NCU04380 (Acyl-CoA synthetase), Neurospora crassa

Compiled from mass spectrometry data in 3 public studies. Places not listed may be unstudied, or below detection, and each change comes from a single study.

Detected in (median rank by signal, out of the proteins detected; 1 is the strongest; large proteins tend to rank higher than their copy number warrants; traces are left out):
- conidia — #91 of 3600 (1 study)
- mycelium — #130 of 3600 (1 study)
- cultured cells — #240 of 3200 (2 studies, 200 to 280)